## Bacteroides thetaiotaomicron BT_2837, 2-oxoglutarate synthase subunit korB

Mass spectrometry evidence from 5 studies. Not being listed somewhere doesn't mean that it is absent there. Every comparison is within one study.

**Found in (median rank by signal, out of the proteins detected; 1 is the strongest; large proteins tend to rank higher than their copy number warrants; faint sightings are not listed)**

- cultured cells (Bacteroides thetaiotaomicron with Agathobacter rectalis) | no. 330 of 2000 (1 study)
- cultured cells | no. 390 of 1900 (4 studies, 310 to 490)

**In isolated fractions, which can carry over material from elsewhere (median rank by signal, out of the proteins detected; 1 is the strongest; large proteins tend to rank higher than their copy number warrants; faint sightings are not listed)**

- cultured cells, membranes | no. 940 of 3200 (1 study)

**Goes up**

- whole cells of Bacteroides thetaiotaomicron VPI-5482 | rokA (glucokinase) deletion vs wild type | 1.7x (n=5)